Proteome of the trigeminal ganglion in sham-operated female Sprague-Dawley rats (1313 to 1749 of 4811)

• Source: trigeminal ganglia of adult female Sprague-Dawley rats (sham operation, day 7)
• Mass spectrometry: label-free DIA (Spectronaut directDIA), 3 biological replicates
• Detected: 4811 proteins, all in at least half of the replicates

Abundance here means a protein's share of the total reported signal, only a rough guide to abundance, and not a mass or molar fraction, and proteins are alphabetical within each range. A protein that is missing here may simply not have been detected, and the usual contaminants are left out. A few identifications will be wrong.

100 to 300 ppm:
• Eif3h Eukaryotic translation initiation factor 3 subunit H
• Gjc3 Gap junction protein
• Gsk3b Glycogen synthase kinase-3 beta
• Iars2 Isoleucine--tRNA ligase, mitochondrial
• Matr3 Matrin-3
• Rab5b small monomeric GTPase

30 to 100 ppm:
• A0A8I5ZS45
• A0A8I6AKK7
• A0A8I6AVM8
• A0A8I6AVY6
• A0A8I6GG04
• A0A8I6GM43
• Aacs Acetoacetyl-CoA synthetase
• Aarsd1 Alanyl-tRNA editing protein Aarsd1
• Abcd3 ATP-binding cassette sub-family D member 3
• Abhd16a Phosphatidylserine lipase ABHD16A
• Abhd3 Phospholipase ABHD3
• Ablim1 Actin-binding LIM protein 1
• Ablim2 Actin-binding LIM protein 2
• Acaa1b/Acaa1a 3-ketoacyl-CoA thiolase B, peroxisomal
• Acaca Acetyl-CoA carboxylase 1
• Acad9 Complex I assembly factor ACAD9, mitochondrial
• Acads Short-chain specific acyl-CoA dehydrogenase, mitochondrial
• Actr1b Actin related protein 1B
• Ada Adenosine deaminase
• Adpgk ADP-dependent glucokinase
• Agap3 Arf-GAP with GTPase, ANK repeat and PH domain-containing protein 3
• Agps Alkyldihydroxyacetonephosphate synthase, peroxisomal
• Ahcyl2 Adenosylhomocysteinase-like 2
• Aip AH receptor-interacting protein
• Ak4 Adenylate kinase 4, mitochondrial
• Ak5 Adenylate kinase isoenzyme 5
• Akr1b10 aldose reductase
• Aldh1a2 Retinal dehydrogenase 2
• Alpl Alkaline phosphatase, tissue-nonspecific isozyme
• Alyref Aly/REF export factor
• Ampd2 AMP deaminase 2
• Amt Aminomethyltransferase
• Ank1 Ankyrin 1
• Ankfy1 Ankyrin repeat and FYVE domain containing 1
• Anp32a Acidic leucine-rich nuclear phosphoprotein 32 family member A
• Ap1m1 AP-1 complex subunit mu-1
• Ap3d1 AP-3 complex subunit delta-1
• Ap3m1 AP-3 complex subunit mu-1
• Apex1 DNA repair nuclease/redox regulator APEX1
• Api5 Apoptosis inhibitor 5
• Apoh Beta-2-glycoprotein 1
• Appl2 DCC-interacting protein 13-beta
• Arcn1 Coatomer subunit delta
• Arfip1 ADP-ribosylation factor interacting protein 1
• Arhgap35 Rho GTPase-activating protein 35
• Arl1 ADP-ribosylation factor-like protein 1
• Arsa Arylsulfatase A
• Arvcf Splicing regulator ARVCF
• Asmtl Acetylserotonin O-methyltransferase-like
• Asph Aspartyl/asparaginyl beta-hydroxylase
• Atat1 Alpha-tubulin N-acetyltransferase 1
• Atox1 Copper transport protein ATOX1
• Atp2b1 Plasma membrane calcium-transporting ATPase 1
• Atp5pf ATP synthase peripheral stalk subunit F6, mitochondrial
• Atp6v0a1 V-type proton ATPase 116 kDa subunit a 1
• Bag6 Large proline-rich protein BAG6
• Bcam Basal cell adhesion molecule
• Bckdha 2-oxoisovalerate dehydrogenase subunit alpha, mitochondrial
• Bdh1 D-beta-hydroxybutyrate dehydrogenase, mitochondrial
• Bles03 UPF0696 protein C11orf68 homolog
• Bpnt1 3'(2'),5'-bisphosphate nucleotidase 1
• Brox BRO1 domain-containing protein BROX
• Brsk2 BR serine/threonine kinase 2
• Btf3l4 Transcription factor BTF3
• Ca1 Carbonic anhydrase 1
• Cald1 Caldesmon 1
• Calu Calumenin
• Capn5 Calpain-5
• Cars1 Cysteine--tRNA ligase, cytoplasmic
• Cav1 Caveolin-1
• Cc2d1b Coiled-coil and C2 domain-containing protein 1B
• Ccdc6 Coiled-coil domain containing 6
• Cd151 CD151 antigen
• Cd38 ADP-ribosyl cyclase/cyclic ADP-ribose hydrolase 1
• Cd44 CD44 antigen
• Cd82 CD82 antigen
• Cda Cytidine deaminase
• Cdh13 Cadherin-13
• Cdh2 Cadherin-2
• Cds2 Phosphatidate cytidylyltransferase 2
• Ces1c Carboxylesterase 1C
• Chmp2b Charged multivesicular body protein 2B
• Chp1 Calcineurin B homologous protein 1
• Cisd2 CDGSH iron sulfur domain 2
• Clu Clusterin
• Cntn2 Contactin-2
• Coasy Bifunctional coenzyme A synthase
• Col2a1 Collagen alpha-1(II) chain
• Col6a6 Collagen type VI alpha 6 chain
• Comtd1 Catechol-O-methyltransferase domain containing 1
• Copg1 Coatomer subunit gamma-1
• Cops6 COP9 signalosome complex subunit 6
• Copz1 Coatomer subunit zeta
• Coro2b Coronin
• Coro7 Coronin-7
• Cpt2 Carnitine O-palmitoyltransferase 2, mitochondrial
• Crbn Protein cereblon
• Crkl Crk-like protein
• Cryl1 Lambda-crystallin homolog
• Cspg4 Chondroitin sulfate proteoglycan 4
• Ctbp1 C-terminal-binding protein 1
• Ctnnal1 Alpha-catulin
• Ctnnd1 Catenin delta 1
• Cul3 Cullin-3
• Cyfip1 Cytoplasmic FMR1-interacting protein
• Czib CXXC motif containing zinc binding protein
• D4A9Q5
• Dbt Dihydrolipoamide acetyltransferase component of pyruvate dehydrogenase complex
• Dctn4 Dynactin subunit 4
• Ddx17 RNA helicase
• Ddx19a RNA helicase
• Ddx39b Spliceosome RNA helicase Ddx39b
• Denr Density-regulated protein
• Dhcr7 7-dehydrocholesterol reductase
• Dlg1 Disks large homolog 1
• Dnaja1 DnaJ homolog subfamily A member 1
• Dnaja3 DnaJ homolog subfamily A member 3, mitochondrial
• Dnaja4 DnaJ (Hsp40) homolog, subfamily A, member 4
• Dnajc10 DnaJ homolog subfamily C member 10
• Dock9 Dedicator of cytokinesis 9
• Dpm1 Dolichol-phosphate mannosyltransferase subunit 1
• Drg2 Developmentally-regulated GTP-binding protein 2
• Dync1i1 Cytoplasmic dynein 1 intermediate chain 1
• Dysf Dysferlin
• Echs1 Enoyl-CoA hydratase, mitochondrial
• Ehd1 EH domain-containing protein 1
• Eif2b5 Translation initiation factor eIF2B subunit epsilon
• Eif2s3 Eukaryotic translation initiation factor 2 subunit 3, X-linked
• Eif3b Eukaryotic translation initiation factor 3 subunit B
• Eif3f Eukaryotic translation initiation factor 3 subunit F
• Eif4g1 Eukaryotic translation initiation factor 4 gamma 1
• Eif5 Eukaryotic translation initiation factor 5
• Eif6 Eukaryotic translation initiation factor 6
• Emb Embigin
• Enah Protein enabled homolog
• Eps15 Epidermal growth factor receptor pathway substrate 15
• Eps15l1 Epidermal growth factor receptor substrate 15-like 1
• Erlin1 Erlin
• Erlin2 Erlin-2
• Erp44 Endoplasmic reticulum resident protein 44
• Ethe1 Persulfide dioxygenase ETHE1, mitochondrial
• Ewsr1 RNA-binding protein EWS
• Exoc4 Exocyst complex component 4
• Ezr Ezrin
• F1LRU1
• Fam177a1 Family with sequence similarity 177, member A1
• Fbn1 Fibrillin-1
• Fdft1 Squalene synthase
• Fga Fibrinogen alpha chain
• Fhl1 Four and a half LIM domains protein 1
• Fkbp8 Peptidyl-prolyl cis-trans isomerase FKBP8
• Fn1 Fibronectin
• Fn3krp protein-ribulosamine 3-kinase
• Fsd1 Fibronectin type III and SPRY domain-containing protein 1
• Fsd1l Fibronectin type III and SPRY domain containing 1-like
• Fundc2 FUN14 domain-containing protein 2
• G3V8F8
• Galc Galactocerebrosidase
• Gapvd1 GTPase activating protein and VPS9 domains 1
• Gc Vitamin D-binding protein
• Gcdh Glutaryl-CoA dehydrogenase, mitochondrial
• Gjc2 Gap junction gamma-2 protein
• Gm2a Ganglioside GM2 activator
• Gmds GDP-mannose 4,6 dehydratase
• Gmfb Glia maturation factor beta
• Gmps GMP synthase [glutamine-hydrolyzing]
• Gna13 Guanine nucleotide-binding protein subunit alpha-13
• Gpd2 Glycerol-3-phosphate dehydrogenase, mitochondrial
• Gphn Gephyrin
• Gspt1 G1 to S phase transition 1
• Gstt3 Glutathione S-transferase, theta 3
• Gstz1 Maleylacetoacetate isomerase
• Hacd3 Very-long-chain (3R)-3-hydroxyacyl-CoA dehydratase
• Hectd1 E3 ubiquitin-protein ligase
• Hgs Hepatocyte growth factor-regulated tyrosine kinase substrate
• Hip1r Huntingtin interacting protein 1 related
• Hnrnpa0 Heterogeneous nuclear ribonucleoprotein A0
• Hnrnpr Heterogeneous nuclear ribonucleoprotein Q
• Hp1bp3 Heterochromatin protein 1-binding protein 3
• Hspb8 Heat shock protein beta-8
• Hyou1 Hypoxia up-regulated protein 1
• Idi1 Isopentenyl-diphosphate Delta-isomerase 1
• Il1rap Interleukin-1 receptor accessory protein
• Ipo7 Importin 7
• Iqgap1 IQ motif containing GTPase activating protein 1
• Iqsec1 IQ motif and SEC7 domain-containing protein 1
• Isyna1 Inositol-3-phosphate synthase 1
• Itgav Integrin alpha-V
• Itih5 Inter-alpha-trypsin inhibitor heavy chain 5
• Josd2 Josephin-1
• Kank2 KN motif and ankyrin repeat domain-containing protein 2
• Kars1 Lysine--tRNA ligase
• Kif3a Kinesin-like protein
• Klc2 Kinesin light chain
• Kng1 Kininogen-1
• Kpna3 Importin subunit alpha
• Kpna6 Importin subunit alpha
• Ktn1 Kinectin 1
• Lama5 Laminin subunit alpha-5
• Lgals3 Galectin-3
• Lims1 LIM and senescent cell antigen-like-containing domain protein
• Llgl1 Lethal(2) giant larvae protein homolog 1
• Lman2 Lectin, mannose-binding 2
• Lmnb2 Lamin B2
• Lonp1 Lon protease homolog, mitochondrial
• Lrrc47 Leucine rich repeat containing 47
• Lrrc57 Leucine-rich repeat-containing protein 57
• Lypla1 Acyl-protein thioesterase 1
• Lypla2 Acyl-protein thioesterase 2
• Lzic Protein LZIC
• Map2k2 Dual specificity mitogen-activated protein kinase kinase 2
• Map2k6 mitogen-activated protein kinase kinase
• Map7d1 MAP7 domain containing 1
• Mapk12 Mitogen-activated protein kinase 12
• Mapk8ip3 Mitogen-activated protein kinase 8 interacting protein 3
• Mat2a S-adenosylmethionine synthase isoform type-2
• Mccc1 Methylcrotonoyl-CoA carboxylase subunit alpha, mitochondrial
• Mccc2 Methylcrotonoyl-CoA carboxylase beta chain, mitochondrial
• Mcu Calcium uniporter protein
• Me2 Malic enzyme
• Mecp2 Methyl-CpG-binding protein 2
• Metap2 Methionine aminopeptidase 2
• Mff Mitochondrial fission factor
• Mical1 [F-actin]-monooxygenase MICAL1
• Mien1 Migration and invasion enhancer 1
• Mon2 Protein MON2 homolog
• Mpi Mannose-6-phosphate isomerase
• Mpp2 MAGUK p55 subfamily member 2
• Mt-nd4 NADH-ubiquinone oxidoreductase chain 4
• Mt-nd5 NADH-ubiquinone oxidoreductase chain 5
• Mtap S-methyl-5'-thioadenosine phosphorylase
• Mtch1 Mitochondrial carrier homolog 1
• Mtdh Protein LYRIC
• Mtfr1l Mitochondrial fission regulator 1-like
• Mthfd1l Monofunctional C1-tetrahydrofolate synthase, mitochondrial
• Mtx1 Metaxin-1
• Mvp Major vault protein
• Mydgf Myeloid-derived growth factor
• Nae1 NEDD8-activating enzyme E1 regulatory subunit
• Nampt Nicotinamide phosphoribosyltransferase
• Nans N-acetylneuraminate-9-phosphate synthase
• Naxd ATP-dependent (S)-NAD(P)H-hydrate dehydratase
• Ncam2 Neural cell adhesion molecule 2
• Nceh1 Neutral cholesterol ester hydrolase 1
• Nckipsd NCK interacting protein with SH3 domain
• Ndufa12 NADH dehydrogenase [ubiquinone] 1 alpha subcomplex subunit 12
• Ndufb9 NADH dehydrogenase [ubiquinone] 1 beta subcomplex subunit 9
• Nek9 Serine/threonine-protein kinase Nek9
• Nfrkb Nuclear factor related to kappa-B-binding protein
• Nherf2 Na(+)/H(+) exchange regulatory cofactor NHE-RF
• Niban2 Protein Niban 2
• Nipsnap1 Nipsnap homolog 1
• Nomo1 Nodal modulator 1
• Nono Non-POU domain-containing octamer-binding protein
• Npepl1 Aminopeptidase-like 1
• Nrbp2 Nuclear receptor-binding protein 2
• Nsdhl Sterol-4-alpha-carboxylate 3-dehydrogenase, decarboxylating
• Nt5dc3 5'-nucleotidase domain containing 3
• Nudcd2 NudC domain-containing protein 2
• Nudt2 Bis(5'-nucleosyl)-tetraphosphatase [asymmetrical]
• Nutf2 Nuclear transport factor 2
• Ogt UDP-N-acetylglucosamine--peptide N-acetylglucosaminyltransferase 110 kDa subunit
• Opa1 Dynamin-like GTPase OPA1, mitochondrial
• Otud7b ubiquitinyl hydrolase 1
• P20762 Ig gamma-2C chain C region
• P56571 ES1 protein homolog, mitochondrial
• Pacs2 Phosphofurin acidic cluster sorting protein 2
• Pacsin3 Protein kinase C and casein kinase substrate in neurons 3
• Pafah1b3 Platelet-activating factor acetylhydrolase IB subunit alpha1
• Paip1 Polyadenylate-binding protein-interacting protein 1
• Paox Polyamine oxidase
• Papss1 Bifunctional 3'-phosphoadenosine 5'-phosphosulfate synthase 1
• Parva Alpha-parvin
• Pcyox1l Pcyox1l protein
• Pdap1 28 kDa heat- and acid-stable phosphoprotein
• Pdcd10 Programmed cell death protein 10
• Pdcd6 Programmed cell death protein 6
• Pde6d Retinal rod rhodopsin-sensitive cGMP 3',5'-cyclic phosphodiesterase subunit delta
• Pdhx Dihydrolipoamide acetyltransferase component of pyruvate dehydrogenase complex
• Pdxp Chronophin
• Pex5l PEX5-related protein
• Pfas Phosphoribosylformylglycinamidine synthase
• Pfdn5 Prefoldin subunit 5
• Pggt1b Geranylgeranyl transferase type-1 subunit beta
• Phyh Phytanoyl-CoA dioxygenase, peroxisomal
• Picalm Phosphatidylinositol-binding clathrin assembly protein
• Pir Pirin
• Pithd1 PITH domain-containing protein 1
• Pitrm1 Presequence protease, mitochondrial
• Plaa Phospholipase A-2-activating protein
• Plaat3 Phospholipase A and acyltransferase 3
• Plcg1 1-phosphatidylinositol 4,5-bisphosphate phosphodiesterase gamma-1
• Plekha4 Pleckstrin homology domain-containing family A member 4
• Plxdc2 Plexin domain containing 2
• Pmm1 Phosphomannomutase
• Ppa2 inorganic diphosphatase
• Ppm1a Protein phosphatase 1A
• Ppp1cb Serine/threonine-protein phosphatase PP1-beta catalytic subunit
• Ppp2r5b Serine/threonine-protein phosphatase 2A 56 kDa regulatory subunit beta isoform
• Prkag1 5'-AMP-activated protein kinase subunit gamma-1
• Prpf19 Pre-mRNA-processing factor 19
• Prps2 Ribose-phosphate pyrophosphokinase 2
• Prtfdc1 Hypoxanthine phosphoribosyltransferase
• Prxl2b Prostamide/prostaglandin F synthase
• Psap Prosaposin
• Psip1 PC4 and SFRS1-interacting protein
• Psma2 Proteasome subunit alpha type-2
• Psma5 Proteasome subunit alpha type-5
• Psmb2 Proteasome subunit beta type-2
• Psmb5 Proteasome subunit beta type-5
• Psmb6 Proteasome subunit beta type-6
• Psmc1 26S proteasome regulatory subunit 4
• Psmc3 26S proteasome regulatory subunit 6A
• Psmd1 26S proteasome non-ATPase regulatory subunit 1
• Psmd12 26S proteasome non-ATPase regulatory subunit 12
• Psmd2 26S proteasome non-ATPase regulatory subunit 2
• Psmd7 Proteasome 26S subunit, non-ATPase 7
• Psph Phosphoserine phosphatase
• Ptbp1 Polypyrimidine tract-binding protein 1
• Ptma Prothymosin alpha
• Ptpra Receptor-type tyrosine-protein phosphatase alpha
• Ptprf Receptor-type tyrosine-protein phosphatase F
• Puf60 Poly(U)-binding-splicing factor PUF60
• Rab13 Ras-related protein Rab-13
• Rab6b Ras-related protein Rab-6B
• Rabif Guanine nucleotide exchange factor MSS4
• Rad50 DNA repair protein RAD50
• Ranbp1 RAN binding protein 1
• Rangap1 Ran GTPase-activating protein 1
• Rap1b Ras-related protein Rap-1b
• Rap1gap Rap1 GTPase-activating protein
• Rars1 Arginine--tRNA ligase, cytoplasmic
• Rasa1 Ras GTPase-activating protein 1
• Rbbp7 RB binding protein 4, chromatin remodeling factor
• Rbx1 cullin-RING-type E3 NEDD8 transferase
• Renbp N-acylglucosamine 2-epimerase
• Rheb GTP-binding protein Rheb
• Rhot1 Ras homolog gene family member T1
• Ric8a Chaperone Ric-8A
• Rnf25 Ring finger protein 25
• Rpl23 Large ribosomal subunit protein uL14
• Rpl3 Large ribosomal subunit protein uL3
• Rpl35a Large ribosomal subunit protein eL33
• Rpl36l3 60S ribosomal protein L36
• Rpl5 Large ribosomal subunit protein uL18
• Rpl8 Large ribosomal subunit protein uL2
• Rps20 Small ribosomal subunit protein uS10
• Rrbp1 Ribosome-binding protein 1
• Sarnp SAP domain-containing ribonucleoprotein
• Sbspon Somatomedin B and thrombospondin, type 1 domain containing
• Scfd1 Sec1 family domain-containing protein 1
• Scn7a Sodium channel protein type 7 subunit alpha
• Scn8a Sodium channel protein type 8 subunit alpha
• Scrn3 Secernin 3
• Sec11a Signal peptidase complex catalytic subunit SEC11A
• Sec22b Vesicle-trafficking protein SEC22b
• Sec23a Protein transport protein SEC23
• Septin6 Septin
• Serbp1 SERPINE1 mRNA-binding protein 1
• Set Protein SET
• Sf3a3 Splicing factor 3a, subunit 3
• Sf3b3 Splicing factor 3B subunit 3
• Sfxn1 Sidoreflexin
• Sgpl1 Sphingosine-1-phosphate lyase 1
• Sh3bgrl2 SH3 domain-binding glutamic acid-rich-like protein
• Sh3glb1 Endophilin-B1
• Sh3kbp1 SH3 domain-containing kinase-binding protein 1
• Sirpa Tyrosine-protein phosphatase non-receptor type substrate 1
• Slc20a2 Sodium-dependent phosphate transporter 2
• Slc25a18 Mitochondrial glutamate carrier 2
• Snph Syntaphilin
• Snrnp200 U5 small nuclear ribonucleoprotein 200 kDa helicase
• Snrpd3 Small nuclear ribonucleoprotein Sm D3
• Snta1 Alpha-1-syntrophin
• Sntb2 Beta-2-syntrophin
• Snx1 Sorting nexin-1
• Snx6 Sorting nexin
• Spcs2 Signal peptidase complex subunit 2
• Sptbn2 Spectrin beta chain, non-erythrocytic 2
• Sri ADAM metallopeptidase domain 22
• Srsf2 Serine/arginine-rich splicing factor 2
• Ssr1 Translocon-associated protein subunit alpha
• Stat1 Signal transducer and activator of transcription 1
• Stat3 Signal transducer and activator of transcription 3
• Steap4 Metalloreductase STEAP4
• Stk24 Serine/threonine-protein kinase 24
• Strn Striatin
• Stub1 E3 ubiquitin-protein ligase CHIP
• Suclg2 Succinate--CoA ligase [GDP-forming] subunit beta, mitochondrial
• Swap70 Switching B-cell complex subunit SWAP70
• Syncrip Heterogeneous nuclear ribonucleoprotein Q
• Syngr1 Synaptogyrin-1
• Syp Synaptophysin
• Syt2 Synaptotagmin-2
• Tbcc Tubulin folding cofactor C
• Tbcd Tubulin-specific chaperone D
• Thtpa Thiamine-triphosphatase
• Timm50 Mitochondrial import inner membrane translocase subunit TIM50
• Tjp2 Tight junction protein 2
• Tmed7 Transmembrane emp24 domain-containing protein 7
• Tmed9 Transmembrane emp24 domain-containing protein 9
• Tmem205 Transmembrane protein 205
• Tmem33 Transmembrane protein 33
• Tmem35a Novel acetylcholine receptor chaperone
• Tmod2 Tropomodulin-2
• Tom1 Target of myb1 membrane trafficking protein
• Tomm70 Mitochondrial import receptor subunit TOM70
• Tpcn1 Two pore calcium channel protein 1
• Tpp2 Tripeptidyl-peptidase 2
• Tsg101 Tumor susceptibility gene 101 protein
• Tspan2 Tetraspanin-2
• Ttc4 Tetratricopeptide repeat domain 4
• Ttc9 Tetratricopeptide repeat protein 9A
• Ttyh1 Protein tweety homolog 1
• Twf2 Twinfilin actin-binding protein 2
• Ube2v2 Ubiquitin-conjugating enzyme E2 variant 2
• Ubqln2 Ubiquilin 2
• Ubr4 Ubiquitin protein ligase E3 component n-recognin 4
• Ufc1 Ubiquitin-fold modifier-conjugating enzyme 1
• Ufd1 Ubiquitin recognition factor in ER-associated degradation protein 1
• Upf1 Regulator of nonsense transcripts 1
• Usp8 Ubiquitin carboxyl-terminal hydrolase 8
• Usp9x ubiquitinyl hydrolase 1
• Vamp1 Vesicle-associated membrane protein 1
• Vps26b VPS26 retromer complex component B
• Vtn Aa1018
• Wasf2 Wiskott-Aldrich syndrome protein family member
• Wipf3 WAS/WASL-interacting protein family member 3
• Xiap E3 ubiquitin-protein ligase XIAP
• Ybx1 Y-box-binding protein 1
• Ykt6 Synaptobrevin homolog YKT6